Myd88 Myeloid differentiation primary response protein MyD88 in Mus musculus

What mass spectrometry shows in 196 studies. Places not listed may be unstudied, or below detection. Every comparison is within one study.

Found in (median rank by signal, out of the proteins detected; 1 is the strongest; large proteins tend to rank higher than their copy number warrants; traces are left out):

  blood myeloid cells; #1400 of 6000 (1 study)
  Hoxb8-derived neutrophils; #1700 of 3900 (1 study)
  tenocytes; #2300 of 6200 (1 study)
  CD4+ T cells; #2500 of 7100 (7 studies, 1600 to 3000)
  naive CD4+ T cells; #1800 of 3500 (2 studies, 1500 to 2100)
  glomeruli; #3000 of 9700 (1 study)
  reticulocytes; #1500 of 2500 (1 study)
  spinal cord macrophages; #2900 of 8400 (1 study)
  BMA3.1A7 cells; #2400 of 5500 (1 study)
  Th2 cells; #2700 of 7200 (2 studies, 2200 to 3200)
  T cells; #2500 of 6100 (3 studies, 1900 to 4000)
  lymph node T cells; #2700 of 7000 (1 study)
  activated splenocytes; #2400 of 5000 (1 study)
  natural killer cells; #2300 of 4600 (2 studies, 2100 to 2400)
  γδT17 cells; #2700 of 6100 (1 study)
  B cells; #2900 of 6800 (2 studies, 2600 to 3200)
  activated B cells; #3200 of 7800 (2 studies, 3000 to 3300)
  LLC cells; #2700 of 5500 (1 study)
  BV-2 cells; #2800 of 6200 (3 studies, 2800 to 3600)
  CD8+ T cells; #3000 of 6800 (10 studies, middle half 2600 to 3300)
  bone marrow-derived macrophages; #2900 of 6300 (6 studies, 2500 to 3000)
  liver sinusoidal endothelial cells; #2900 of 6500 (1 study)
  cardiac outflow tract; #2900 of 6200 (1 study)
  activated CD4+ T cells; #2500 of 4600 (2 studies, 2300 to 2800)
  RAW264.7 cells (Mus musculus with Streptococcus suis); #2000 of 2800 (1 study)
  J774A.1 cells; #2900 of 5900 (1 study)
  Pfa1 cells; #2400 of 4100 (1 study)
  bone marrow inflammatory monocytes; #3100 of 6700 (1 study)
  forearm bone; #3000 of 6400 (1 study)
  cultured microglia; #3200 of 7000 (1 study)
  fibroblasts; #3400 of 7900 (1 study)
  cytotoxic T cells; #3100 of 6600 (5 studies, 2600 to 3400)
  skin fibroblasts; #2800 of 5400 (1 study)
  Hoxb8 progenitor cells; #2600 of 4800 (1 study)
  immortalized bone marrow-derived macrophages; #2800 of 5400 (2 studies, 2800 to 2900)
  bone marrow monocytes; #2500 of 4100 (1 study)
  pelvis; #3100 of 6100 (1 study)
  preosteoclasts; #3000 of 5600 (1 study)
  paw skin; #3300 of 6900 (2 studies, 3200 to 3500)
  splenic red pulp macrophages; #3200 of 6400 (1 study)
  thymus; #3600 of 7900 (2 studies, 3200 to 4000)
  peritoneal macrophages; #3300 of 6800 (1 study)
  cortex; #3300 of 6700 (1 study)
  Ba/F3 cells; #3100 of 5700 (1 study)
  embryonic stem cells; #3100 of 5700 (3 studies, 3100 to 5600)
  femur; #3200 of 6200 (1 study)
  brain endothelial cells; #3500 of 7200 (1 study)
  microglia; #3400 of 6700 (6 studies, 2200 to 3900)
  bone marrow; #3600 of 7600 (2 studies, 3600 to 3700)
  proximal colon; #3200 of 5900 (1 study)
  ovary; #3700 of 7900 (1 study)
  lung neutrophils; #2700 of 4000 (2 studies, 2500 to 2900)
  spleen; #3800 of 8100 (7 studies, 2700 to 5100)
  marginal zone B cells; #3000 of 4900 (1 study)
  splenic marginal zone B cells; #3000 of 4900 (1 study)
  distal colon; #3300 of 6000 (1 study)
  calvaria; #2900 of 4600 (1 study)
  kidney glomerulus; #4000 of 8800 (1 study)
  IMG microglial cells; #3800 of 7700 (2 studies, 3400 to 4200)
  ML-1 cells; #3600 of 7000 (1 study)
  bEnd.3 cells; #3100 of 5300 (2 studies, 2800 to 3500)
  right atrium; #3200 of 5500 (2 studies, 2800 to 3600)
  lung; #3600 of 6800 (10 studies, middle half 3000 to 4200)
  ileum; #3500 of 6100 (1 study)
  hematopoietic progenitor cells; #3600 of 6600 (1 study)
  MEF cells; #3200 of 5100 (1 study)
  NIH-3T3 cells; #3700 of 6800 (3 studies, 3000 to 4000)
  thoracic aorta; #4000 of 7900 (1 study)
  colon epithelial cells; #3800 of 7300 (2 studies, 3500 to 4200)
  colon; #4100 of 8200 (4 studies, 2900 to 4900)
  left atrium; #3300 of 5300 (2 studies, 2800 to 3800)
  RAW264.7 cells; #3300 of 5300 (3 studies, 2700 to 3400)
  LM3 cells; #3500 of 5800 (1 study)
  adipose tissue; #3700 of 6500 (1 study)
  heart; #3500 of 5900 (5 studies, 2900 to 4900)
  dorsal root ganglion; #4300 of 8800 (2 studies, 1800 to 6800)
  mast cells; #3700 of 6600 (1 study)
  stomach; #4000 of 7700 (3 studies, 3600 to 4200)
  immortalized macrophages; #3200 of 4900 (1 study)
  podocytes; #4000 of 7400 (1 study)
  embryonic fibroblasts; #3800 of 6800 (11 studies, middle half 3200 to 4000)
  gonadal white adipocytes; #4100 of 7600 (1 study)
  AML cells; #3500 of 5600 (1 study)
  liver; #3800 of 6500 (23 studies, middle half 3100 to 4500)
  N9 microglia; #3800 of 6300 (1 study)
  diaphragm; #3800 of 6100 (1 study)
  lung fibroblasts; #4100 of 7100 (1 study)
  visceral adipose tissue; #4600 of 8700 (1 study)
  C2C12 cells; #3900 of 6100 (2 studies, 3000 to 4700)
  hepatocytes; #4400 of 7700 (2 studies, 3500 to 5200)
  MutuDC cells; #4000 of 6400 (1 study)
  subcutaneous adipose tissue; #4700 of 8700 (1 study)
  pancreas; #4300 of 7400 (2 studies, 4300 to 4400)
  large intestine; #4300 of 7300 (1 study)
  brown adipose tissue; #4100 of 6600 (2 studies, 3300 to 4900)
  intestine; #4500 of 7800 (2 studies, 4300 to 4700)
  cancer-associated fibroblasts; #3800 of 5500 (1 study)
  kidney; #4600 of 8100 (4 studies, 3300 to 5000)
  spleen B cells; #4000 of 5900 (2 studies, 3500 to 4500)
  B16-F10 cells; #4500 of 7400 (1 study)
  subcutaneous white adipose tissue; #4300 of 6900 (2 studies, 3100 to 5500)
  gonadal adipose tissue; #4200 of 6400 (1 study)
  Th17 cells; #4100 of 6000 (1 study)
  cortical astrocytes; #4300 of 6500 (1 study)
  E0771 cells; #4200 of 6000 (1 study)
  embryo head; #4600 of 7400 (1 study)
  blood progenitor cells; #4900 of 8300 (1 study)
  kidney tubules; #4400 of 6600 (1 study)
  brain; #5500 of 9900 (1 study)
  pluripotent stem cells; #4700 of 7000 (1 study)
  Hepa 1-6 cells; #5000 of 7800 (1 study)

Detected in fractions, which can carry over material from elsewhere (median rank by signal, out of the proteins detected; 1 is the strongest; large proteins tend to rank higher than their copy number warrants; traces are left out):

  bone marrow, cytoplasm; #1600 of 7300 (1 study)

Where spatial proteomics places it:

  cytoplasm; liver

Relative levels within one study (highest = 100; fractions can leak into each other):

  liver 100, kidney 81, brain 43
  dorsal root ganglion 100, paw skin 42

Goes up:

  anti-CD40 (40 h) vs naive — B cells purified from lymph nodes of adult C57BL/6 mice — 1.6-fold (n=3)
  24 h starvation vs untreated — cultured Kras-driven mouse cancer cells (PMXS vector control line) — 1.4-fold (n=3)
  day 3 vs day 0 of reprogramming, CYLD-deficient — mouse embryonic fibroblasts and early iPSC colonies during reprogramming with Yamanaka factors — 1.9-fold (n=3)
  Rbm20-R636Q homozygous (DCM) vs wild type, both given PBS — hearts of mice — 1.3-fold (n=4)
  day 4 neutrophils vs day 0 progenitors, control cells — neutrophils differentiated from mouse Hoxb8 cells for 4 days vs mouse Hoxb8 cell-derived progenitors, before differentiation — 2.1-fold (n=3)
  Pam3CSK4 (100 ng/mL, 6 h) vs untreated — immortalized bone-marrow-derived macrophages from mice — 2.1-fold (n=3)
  extracellular Kdo2-lipid A (1 ng/mL, 24 h) vs untreated — immortalized bone-marrow-derived macrophages from mice — 1.8-fold (n=3)
  Pam3CSK4 priming then transfected lipid IVa vs untreated — immortalized bone-marrow-derived macrophages from mice — 1.5-fold (n=3)
  ischemia-reperfusion injury vs sham, both on methionine-deprived diet — kidney of male mice — 1.6-fold (n=3)
  ethanol vs untreated, in wild-type cells — mouse kidney medullary (KM) cells — quantified only in WT EtOH (n=3)
  ethanol vs untreated, in Bbs4 knockout cells — mouse kidney medullary (KM) cells — quantified only in Bbs4 KO EtOH (n=3)
  Neisseria OMVs (50 µg/mL, 24 h) vs PBS — mouse macrophages in culture — 2-fold (n=3)
  BB94 vs DMSO — conditioned medium of cultured pancreatic cancer cells derived from KPCP mouse tumors — 2-fold (n=3)
  imiquimod with vehicle gel vs vehicle gel only — back skin of adult mice — 1.6-fold (n=6)

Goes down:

  DSS colitis day 80 vs healthy — decellularized extracellular matrix of colon from mice — 1.5-fold (n=5)
  wild-type C. rodentium-attached cells (6 dpi) vs uninfected — EpCAM+ colonic epithelial cells sorted from distal colon of C57BL/6 mice — 1.5-fold (n=3)
  CRM12 C. rodentium-attached cells (6 dpi) vs uninfected — EpCAM+ colonic epithelial cells sorted from distal colon of C57BL/6 mice — 1.6-fold (n=3)
  6-AN/Cys@ZIF-8 (24 h) vs untreated — mouse Hepa1-6 hepatoma cells — 1.6-fold (n=4)
  high-fat diet-induced obesity vs chow-fed control — inguinal white adipose tissue of adult male C57BL/6J mice — quantified only in chow control (n=5)
  Pkp2 conditional knockout vs control — right ventricle of mice — 1.5-fold (n=5)

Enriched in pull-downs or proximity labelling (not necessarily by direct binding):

  PSD95 intrabody-TurboID vs control TurboID, wild-type mice, 1 month — biotinylated proteins captured from hippocampal CA1 pyramidal neurons of mice — quantified only in WT 1m PSD95 (n=4)

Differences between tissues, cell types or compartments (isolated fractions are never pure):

  dorsal spinal cord vs dorsal root ganglia — Mus musculus — quantified only in DRG (n=6)
  kidney vs brain — Mus musculus — 1.9-fold higher (n=2)
  liver vs brain — Mus musculus — 2.3-fold higher (n=2)